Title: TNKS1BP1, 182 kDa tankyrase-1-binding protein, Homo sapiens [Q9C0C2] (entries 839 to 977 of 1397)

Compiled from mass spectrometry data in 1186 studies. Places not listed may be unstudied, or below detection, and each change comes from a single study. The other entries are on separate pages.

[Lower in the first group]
- large cell neuroendocrine carcinoma vs adenocarcinoma [early-stage non-small cell lung cancer tumours]: 1.3x (n=10)
- lung adenocarcinoma vs squamous cell carcinoma [formalin-fixed paraffin-embedded non-small cell lung cancer tissue]: 1.6x (n=14)
- long-term estrogen-deprived (LTED) vs parental, both serum-starved and unstimulated [human MCF7 breast cancer cells]: 1.7x (n=3)
- long-term estrogen-deprived (LTED) cells in their own estrogen-free medium vs parental cells in normal medium [human MCF7 breast cancer cells]: 1.8x (n=3)
- long-term estrogen deprivation vs parental regular medium [human MCF7 breast cancer cells]: 2.5x (n=3)
- MDA-MB-231 triple-negative breast cancer cells vs non-tumorigenic MCF-10A cells [human MDA-MB-231 breast cancer cells vs human MCF-10A breast epithelial cells]: 2.2x (n=9)
- 100 nM crenolanib vs DMSO control [human MOLM-14 acute myeloid leukemia cells]: 1.3x (n=3)
- ALKAL2 with lorlatinib vs ALKAL2 alone, 24 h [human NB1 neuroblastoma cells]: 1.5x (n=2)
- day 21 neural stem cells vs day 0 iPSCs [3D neural stem cell spheroids derived from human SBAD2 iPSCs by neural induction vs human SBAD2 induced pluripotent stem cells]: 1.6x (n=5)
- PC3 prostate cancer cells vs benign RWPE-1 cells, both in MEM [human PC3 prostate cancer cells vs human RWPE-1 benign prostate epithelial cells]: 2x (n=3)
- day 18 vs day 0 of neuronal induction, 3D culture [human ReNcell neural stem cells differentiated into neurons]: 1.5x (n=2)
- 10 µM TBBPA vs DMSO (8 days) [in vitro differentiated human SGBS adipocytes]: 1.9x (n=4)
- differentiated vs undifferentiated, wild type [human SH-SY5Y neuroblastoma cells]: 1.6x (n=3)
- 2 days after wounding vs 1 day after wounding [full-thickness skin biopsies from leg wounds of healthy older adults]: 1.3x (n=14)
- 7 days after wounding vs 1 day after wounding [full-thickness skin biopsies from leg wounds of healthy older adults]: 1.4x (n=14)
- MVA infection (12 h) vs mock-infected (12 h) [PMA-differentiated human THP-1 macrophages]: 1.7x (n=2)
- MVA infection with cytosine arabinoside (12 h) vs mock-infected (12 h) [PMA-differentiated human THP-1 macrophages]: 1.7x (n=2)
- heat-inactivated MVA (12 h) vs mock-infected (12 h) [PMA-differentiated human THP-1 macrophages]: 1.4x (n=2)
- DON vs untreated [human U1 promonocytic cells latently infected with HIV-1]: 1.4x (n=3)
- DON plus prostratin vs untreated [human U1 promonocytic cells latently infected with HIV-1]: 1.4x (n=3)

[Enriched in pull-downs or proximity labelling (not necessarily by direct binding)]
- CAR-BirA BioID vs control construct [streptavidin pull-downs from human 16HBE bronchial epithelial cells]: 580x (n=4)
- KRAS G12D PhastID pull-down vs no-bait control [PhastID proximity-labeling streptavidin pull-downs from human A549 cells]: 3.1x (n=3)
- biotin vs no biotin in MyrPalm-BirA* cells [streptavidin pull-downs from human cells expressing MyrPalm-BirA*]: quantified only in MyrPalm plus biotin (n=4)
- MyrPalm-BirA* with biotin vs non-targeted BirA* [streptavidin pull-downs from human cells expressing MyrPalm-BirA* vs streptavidin pull-downs from human cells expressing BirA*]: quantified only in MyrPalm plus biotin (n=3)
- N-terminally tagged ULK1 proximity labeling vs HA-miniTURBO-GFP [miniTURBO proximity-labeling pull-downs from human cells stably expressing HA-miniTURBO constructs]: 2.4x (n=3)
- C-terminally tagged ULK1 proximity labeling vs HA-miniTURBO-GFP [miniTURBO proximity-labeling pull-downs from human cells stably expressing HA-miniTURBO constructs]: 2.1x (n=3)
- EZH2 pull-down vs IgG control [anti-EZH2 pull-downs from human DIPG007 diffuse midline glioma cells vs anti-IgG control pull-downs from human DIPG007 diffuse midline glioma cells]: 5.8x (n=3)
- RNA1.2 sense probe vs antisense probe [lncRNA RAP-MS pull-downs from human foreskin fibroblasts lytically infected with HCMV Toledo]: quantified only in RNA1.2 sense (n=2)
- RNA4.9 sense probe vs antisense probe [lncRNA RAP-MS pull-downs from human foreskin fibroblasts lytically infected with HCMV Toledo]: quantified only in RNA4.9 sense (n=2)
- TurboID-PARP7 pull-down vs parental cells without TurboID [streptavidin pull-downs of biotinylated proteins from human HAP1 cells]: quantified only in TurboID-PARP7 (n=3)
- APEX2-CFTR WT pull-down vs non-transfected cells [streptavidin pull-downs of biotinylated proteins from human HEK293 cells]: quantified only in APEX2-CFTR WT (n=3)
- TurboID-CFTR WT pull-down vs non-transfected cells [streptavidin pull-downs of biotinylated proteins from human HEK293 cells]: quantified only in TurboID-CFTR WT (n=4)
- wild-type TTP-APEX2 pull-down vs GFP-APEX2 pull-down [streptavidin pull-downs of APEX2-labelled proteins from human HEK293 cells expressing APEX2-fused constructs]: 2x (n=3)
- anti-TOMM20 antibody vs control IgG [antibody-guided proximity-labeling pull-downs from human HEK293T cells]: 4.6x (n=3)
- BirA*-LSD1 pull-down vs BirA*-NLS [streptavidin pull-downs from human HEK293T cells transiently expressing BirA* fusion proteins]: 2.7x (n=3)
- HDAC1-BirA* pull-down vs BirA*-NLS [streptavidin pull-downs from human HEK293T cells transiently expressing BirA* fusion proteins]: 3.4x (n=3)
- BirA*-CoREST1 pull-down vs BirA*-NLS [streptavidin pull-downs from human HEK293T cells transiently expressing BirA* fusion proteins]: 3.5x (n=3)
- APEX2-SEC13 vs APEX2 alone, in parental cells [human 293T cells expressing APEX2 alone or APEX2-tagged ER exit site components]: quantified only in PAR SEC13 (n=4)
- APEX2-SEC23B vs APEX2 alone, in parental cells [human 293T cells expressing APEX2 alone or APEX2-tagged ER exit site components]: quantified only in PAR SEC23B (n=4)
- APEX2-SEC12 vs APEX2 alone, in TECPR2 mutant cells [human 293T cells expressing APEX2 alone or APEX2-tagged ER exit site components]: quantified only in MUT SEC12 (n=4)
- APEX2-SEC13 vs APEX2 alone, in TECPR2 mutant cells [human 293T cells expressing APEX2 alone or APEX2-tagged ER exit site components]: quantified only in MUT SEC13 (n=4); this study has 4 more such comparisons
- miniTurbo-CSNK1G1 (30 min biotin) vs miniTurbo-V5 alone (60 min biotin) [streptavidin pull-downs from human HEK293T cells]: 8.4x (n=3)
- BioID2-LRRK2 pull-down vs BioID2 tag alone [BioID2 streptavidin pull-downs from human HEK293T cells]: 4.5x (n=9)
- MBD3-3xFLAG pull-down vs untagged control pull-down [anti-FLAG pull-downs from nuclear extract of human induced pluripotent stem cells]: quantified only in MBD3-FLAG (n=3)
- anti-DCAF1 pull-down vs IgG pull-down, VPR08 (150)-treated cells [immunoprecipitates from human JJN3 myeloma cells]: 4.9x (n=3)
- anti-DCAF1 pull-down vs IgG pull-down, VPR08 (300)-treated cells [immunoprecipitates from human JJN3 myeloma cells]: 3x (n=3)
- Kv1.3-TurboID fusion pull-down vs non-TurboID control pull-down [streptavidin pull-downs of biotinylated proteins from human Jurkat T cells]: quantified only in Kv1.3-TurboID (n=3)
- HA-AURORA A pull-down vs empty vector control, both with RNase treatment [anti-HA immunoprecipitates from thymidine-synchronized S-phase human MV4-11 cells]: quantified only in AURKA bait +RNase (n=2)
- BirA*-KRasG12V pull-down vs BirA* alone, cells on plastic dishes [streptavidin pull-downs from a human pancreatic cell line (KP4, Suit-2 or h6c7) expressing BirA* constructs]: 2.3x (n=3)
- surface-biotinylated capture vs control capture, hypoxia [streptavidin pull-downs from patient-derived glioblastoma culture U3017MG]: quantified only in Surface hypoxia (n=3)
- TRF2 ChIP vs IgG ChIP [anti-telomere-factor ChIP pull-downs of crosslinked chromatin from human U2OS cells]: quantified only in TRF2 ChIP (n=4)
- TRF2 ChIP vs IgG ChIP [anti-TRF2 ChIP from crosslinked human U2OS cells vs anti-IgG ChIP from crosslinked human U2OS cells]: quantified only in TRF2 ChIP (n=4)

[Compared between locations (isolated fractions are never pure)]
- embryonal carcinoma cells vs foreskin fibroblasts [Homo sapiens]: quantified only in Fibroblasts (n=3)
- late vs early endosomes, infected without amphotericin B [Homo sapiens A549 cells]: 2.4x lower (n=3)
- anion exchange early peak vs protein extract [guanidine-HCl extracts of thoracic aortic aneurysm tissue from patients]: quantified only in AEX early peak (n=3)
- immune-enriched vs tumor-enriched cellular neighborhood [archival FFPE triple-negative breast cancer tissue, laser-microdissected cellular neighborhoods]: 3.4x lower (n=4)
- nucleus vs cytosol, resting cells [Homo sapiens CD4+ T cells]: 2.3x lower (n=3)
- membrane/organelle fraction vs cytosol, resting cells [Homo sapiens CD4+ T cells]: 1.7x lower (n=3)
- embryonic stem cells vs foreskin fibroblasts [Homo sapiens]: 1.5x lower (n=3)
- FOXJ1-positive vs FOXJ1-negative epithelium [laser-microdissected epithelial cells from human fallopian tube lesions and high-grade serous carcinoma]: 2x lower (n=25)
- fibroblasts vs iPSCs [Homo sapiens]: 1.5x higher (n=3)
- nuclear vs cytoplasmic fraction, mock-infected [Homo sapiens foreskin fibroblasts]: 3.4x lower (n=3)
- immortalized HCMEC/D3 cells vs primary HBMVEC [Homo sapiens]: 1.5x lower (n=3)
- HCT116 vs HCT15 cells, both with BSA vehicle [Homo sapiens]: 1.6x lower (n=6)
- nuclear fraction vs cytoplasmic fraction [Homo sapiens HEK293F cells]: 1.6x higher (n=4)
- microsomes vs cell lysate [human HEK293T cells expressing cleavable epitope-tagged REEP5]: 1.3x lower (n=3)
- HepG2 cells vs PH5CH hepatocytes [Homo sapiens]: 3.8x lower (n=3)
- HT-29 cells vs iPSCs [Homo sapiens]: 1.4x higher (n=3)
- HUVECs vs iPSCs [Homo sapiens]: 1.8x higher (n=3)
- hiPS cells vs HEK293 cells, both carrying inducible KRAB-dCas9 [Homo sapiens]: 5.4x higher (n=3)
- liver sinusoidal endothelial cells vs hepatocytes [Homo sapiens]: 2.1x lower (n=3)
- blood vessels vs alveoli [laser-microdissected formalin-fixed paraffin-embedded lung sections from people with idiopathic pulmonary fibrosis]: 1.9x higher (n=3)
- MoVes vs small EVs [extracellular vesicles from human MDA-MB-231 breast cancer cells]: 1.7x lower (n=3)
- nucleus vs cytosol [human neural stem cells]: 1.7x lower (n=4)
- hSYN1::dTomato+ neurons vs SOX2::EGFP+ progenitors at day 40 [Homo sapiens]: 1.4x lower (n=3)
- hSYN1::dTomato+ neurons vs SOX2::EGFP+ progenitors at day 120 [Homo sapiens]: 1.4x higher (n=3)
- islets vs exocrine tissue, non-pregnant [Homo sapiens]: 1.6x lower (n=6)
- stroma vs tumor epithelium [Homo sapiens]: 1.8x lower (n=15)
- PC3 vs 22RV1 cells, both vehicle controls in full medium [Homo sapiens]: 1.8x lower (n=2)
- RKO cells vs iPSCs [Homo sapiens]: 1.9x lower (n=3)
- SCC-25 cells vs HSC-6 cells [Homo sapiens]: 2.3x higher (n=3)
- small extracellular vesicles vs cell lysate [human SW480 colorectal cancer cells]: 4.2x higher (n=3)
- large extracellular vesicles vs cell lysate [human SW480 colorectal cancer cells]: 4.3x higher (n=3)
- small extracellular vesicles vs cell lysate [human SW620 colorectal cancer cells]: 13x higher (n=3)
- large extracellular vesicles vs cell lysate [human SW620 colorectal cancer cells]: 10x higher (n=3)
- extruded nanovesicles vs whole cell lysate [Homo sapiens trophectoderm stem cells]: 7.4x lower (n=5)
- extracellular vesicles vs whole cell lysate [Homo sapiens trophectoderm stem cells]: 1.5x lower (n=6)
- whole adipose tissue vs stromal vascular fraction [Homo sapiens]: 2.2x higher (n=7)

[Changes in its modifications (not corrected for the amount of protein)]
- S1004 phosphorylation (Q9C0C2): 10% serum (10 min) vs untreated [human cardiac myocytes (HCM) in culture]: 2.5x lower (n=4)
- S1004 phosphorylation (Q9C0C2): 10% serum (10 min) vs untreated [human HaCaT cells]: 1.8x lower (n=4)
- S1004 phosphorylation (Q9C0C2): vvDD-IL2 vaccinia virus infection vs mock [human PANC-1 pancreatic carcinoma cells]: 3x higher (n=4)
- S1008 phosphorylation (Q9C0C2): 10% serum (10 min) vs untreated [human HaCaT cells]: 1.6x higher (n=4)
- S1008 phosphorylation (Q9C0C2): okadaic acid vs untreated [human retinal pigment epithelial cells]: 3.4x higher (n=3)
- S1024 phosphorylation (Q9C0C2): CT45 siRNA vs control siRNA, untreated [human 59M ovarian cancer cells]: 1.9x lower (n=4)
- S1024 phosphorylation (Q9C0C2): Salmonella infection (30 min) vs uninfected [human HCT116 cells]: 1.9x lower (n=3)
- S1024 phosphorylation (Q9C0C2): Salmonella infection for 2 h vs 30 min [human HCT116 cells]: 1.9x higher (n=3)
- S1024 phosphorylation (Q9C0C2): activation for 6 h vs unstimulated [human Jurkat T cells]: 1.6x lower (n=3)
- S1024 phosphorylation (Q9C0C2): activation for 18 h vs unstimulated [human Jurkat T cells]: 1.8x lower (n=3)
- S1024 phosphorylation (Q9C0C2): DYRK1B-SFB overexpression (doxycycline, 36 h) vs DYRK1B control line [human RPE1 epithelial cells]: 1.5x higher (n=2)
- S1024 phosphorylation (Q9C0C2): 2 µM rosiglitazone vs solvent control [differentiated human SGBS adipocytes at day 12]: 1.5x lower (n=4)
- S1024 phosphorylation (Q9C0C2): differentiated adipocytes (solvent) vs preadipocytes [differentiated human SGBS adipocytes at day 12 vs human SGBS preadipocytes]: 2.2x higher (n=4)
- S1029 phosphorylation (Q9C0C2): hypoxia and glucose deprivation vs normoxia and glucose-replete [human 5637 bladder cancer cells]: 2.3x lower (n=3)
- S1029 phosphorylation (Q9C0C2): 30 min anti-IgM stimulation vs unstimulated, both with DMSO solvent [human BL-2 Burkitt lymphoma cells]: 1.4x higher (n=2)
- S1029 phosphorylation (Q9C0C2): 10% serum (10 min) vs untreated [human cardiac myocytes (HCM) in culture]: 6.7x higher (n=4)
- S1029 phosphorylation (Q9C0C2): 10% serum (10 min) vs untreated [human DLD-1 cells]: 3.5x higher (n=4)
- S1029 phosphorylation (Q9C0C2): 10% serum (10 min) vs untreated [human HaCaT cells]: 2.5x higher (n=4)
- S1029 phosphorylation (Q9C0C2): Salmonella infection (30 min) vs uninfected [human HCT116 cells]: 4.5x higher (n=3)
- S1029 phosphorylation (Q9C0C2): Salmonella infection (2 h) vs uninfected [human HCT116 cells]: 2.2x higher (n=3)
- S1029 phosphorylation (Q9C0C2): Salmonella infection for 2 h vs 30 min [human HCT116 cells]: 2x lower (n=3)
- S1029 phosphorylation (Q9C0C2): 10% serum (10 min) vs untreated [human MIA PaCa-2 cells]: 1.9x higher (n=4)
- S1029 phosphorylation (Q9C0C2): 10% serum (10 min) vs untreated [human ML-1 cells]: 3x higher (n=4)
- S1029 phosphorylation (Q9C0C2): 2 µM rosiglitazone vs solvent control [differentiated human SGBS adipocytes at day 12]: 1.5x higher (n=4)
- S1029 phosphorylation (Q9C0C2): LB-100 (4 µM, 12 h) vs untreated [human SW-480 colorectal adenocarcinoma cells]: 2.9x higher (n=4)
- S1029 phosphorylation (Q9C0C2): hypoxia and glucose deprivation vs normoxia and glucose-replete [human T24 bladder cancer cells]: 3.3x lower (n=3)
- S1047 phosphorylation (Q9C0C2): USP7 inhibitor (2 h) vs untreated [human retinal pigment epithelial cells]: 1.4x lower (n=3)
- S1073 phosphorylation (Q9C0C2): 10% serum (10 min) vs untreated [human cardiac myocytes (HCM) in culture]: 1.6x higher (n=4)
- S1073 phosphorylation (Q9C0C2): monkeypox virus infection (24 h) vs mock [human foreskin fibroblast HFF-1 cells]: quantified only in MPXV 24 h (n=5)
- S1073 phosphorylation (Q9C0C2): USP7 inhibitor (2 h) vs untreated [human retinal pigment epithelial cells]: 2.5x higher (n=3)
- S1073 phosphorylation (Q9C0C2): USP7 inhibitor (4 h) vs untreated [human retinal pigment epithelial cells]: 3x higher (n=2)
- S1073 phosphorylation (Q9C0C2): okadaic acid vs untreated [human retinal pigment epithelial cells]: 1.5x higher (n=3)
- S1073 phosphorylation (Q9C0C2): DYRK1A(WT)-SFB overexpression vs parental [human RPE-1 retinal pigment epithelial cells]: 1.5x higher (n=4)
- S1073 phosphorylation (Q9C0C2): differentiated adipocytes (solvent) vs preadipocytes [differentiated human SGBS adipocytes at day 12 vs human SGBS preadipocytes]: 2.4x higher (n=4)
- S1073 phosphorylation (Q9C0C2): LB-100 (4 µM, 12 h) vs untreated [human SW-480 colorectal adenocarcinoma cells]: 2.6x higher (n=4)
- S1091 phosphorylation (Q9C0C2): USP7 inhibitor (4 h) vs untreated [human retinal pigment epithelial cells]: 1.6x lower (n=2)
- S1091 phosphorylation (Q9C0C2): okadaic acid vs untreated [human retinal pigment epithelial cells]: 1.9x higher (n=3)
- S1103 phosphorylation (Q9C0C2): 30 min anti-IgM stimulation vs unstimulated, both with DMSO solvent [human BL-2 Burkitt lymphoma cells]: 1.3x higher (n=2)
- S1103 phosphorylation (Q9C0C2): 10% serum (10 min) vs untreated [human cardiac myocytes (HCM) in culture]: 3x higher (n=4)
- S1103 phosphorylation (Q9C0C2): 10% serum (10 min) vs untreated [human DLD-1 cells]: 1.8x higher (n=4)
- S1103 phosphorylation (Q9C0C2): 10% serum (10 min) vs untreated [human MIA PaCa-2 cells]: 1.7x higher (n=4)
- S1103 phosphorylation (Q9C0C2): 10% serum (10 min) vs untreated [human ML-1 cells]: 1.7x higher (n=4)
- S1103 phosphorylation (Q9C0C2): MRTX1257 (72 h) vs DMSO [human SW837 colorectal cancer cells]: 1.3x lower (n=4)
- S1133 phosphorylation (Q9C0C2): 10% serum (10 min) vs untreated [human HaCaT cells]: 2x lower (n=4)
- S1138 phosphorylation (Q9C0C2): hypoxia and glucose deprivation vs normoxia and glucose-replete [human 5637 bladder cancer cells]: 2.8x lower (n=3)
- S1138 phosphorylation (Q9C0C2): CT45 siRNA vs control siRNA, untreated [human 59M ovarian cancer cells]: 1.5x lower (n=4)
- S1138 phosphorylation (Q9C0C2): 30 min anti-IgM stimulation vs unstimulated, both with DMSO solvent [human BL-2 Burkitt lymphoma cells]: 1.7x higher (n=2)
- S1138 phosphorylation (Q9C0C2): 10% serum (10 min) vs untreated [human cardiac myocytes (HCM) in culture]: 2x higher (n=4)
- S1138 phosphorylation (Q9C0C2): 10% serum (10 min) vs untreated [human DLD-1 cells]: 1.5x higher (n=4)
- S1138 phosphorylation (Q9C0C2): MRTX1257 (24 h) vs DMSO [human NCI-H358 lung cancer cells]: 1.8x lower (n=4)
- S1138 phosphorylation (Q9C0C2): MRTX1257 (24 h) vs DMSO [human MIA PaCa-2 pancreatic cancer cells]: 2.3x lower (n=4)